Metabolites identified in Tianjian dark tea leaves (Camellia sinensis)

Tianjian is a grade of Anhua dark tea from Hunan, made from tender leaves that are fermented by microbes and then aged. Compounds were identified by matching LC-MS/MS fragment spectra to libraries, using samples from different producers and storage times.

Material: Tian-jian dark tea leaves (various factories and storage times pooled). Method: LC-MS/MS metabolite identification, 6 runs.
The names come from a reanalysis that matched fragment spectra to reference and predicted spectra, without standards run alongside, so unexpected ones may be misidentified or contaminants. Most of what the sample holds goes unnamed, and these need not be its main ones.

4-Guanidinobutanoic acid: found in 6 of 6 runs; Arginine: found in 6 of 6 runs; Gallic acid: found in 6 of 6 runs; Glutamic acid: found in 6 of 6 runs; Glycerophosphocholine: found in 6 of 6 runs; Phosphocholine: found in 6 of 6 runs; Quinic acid: found in 6 of 6 runs; Guanine: found in 5 of 6 runs; Loliolide: found in 5 of 6 runs; Aspartic acid: found in 3 of 6 runs; Dihydroactinidiolide: found in 2 of 6 runs; Epicatechin: found in 2 of 6 runs; Tryptophan: found in 2 of 6 runs.

Gallic acid and several amino acids, including arginine, glutamic acid, aspartic acid and tryptophan, are among the matches. Loliolide and dihydroactinidiolide, products of carotenoid degradation, fit with the oxidative and microbial processing these teas go through.